Sus scrofa XP_020937947.1 – creatine kinase S-type, mitochondrial isoform X1

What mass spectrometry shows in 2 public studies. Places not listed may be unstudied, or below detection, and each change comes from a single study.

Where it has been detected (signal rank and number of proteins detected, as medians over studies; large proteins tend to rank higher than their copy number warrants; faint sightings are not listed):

- heart; no. 44 of 1300 (2 studies, 26 to 62)
- skeletal muscle (thigh); no. 68 of 1700 (1 study)
- skeletal muscle (upper arm); no. 69 of 1600 (1 study)
- skeletal muscle; no. 82 of 1800 (2 studies, 51 to 110)
- biceps femoris muscle; no. 62 of 910 (1 study)
- triceps brachii muscle; no. 74 of 950 (1 study)

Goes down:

- skeletal muscle of domestic pigs; DMD exon 52 deletion vs wild type, younger than 1 week: 3.5× (n=4)
- skeletal muscle of domestic pigs; DMD exon 52 deletion vs wild type, older than 6 months: 2.7× (n=2)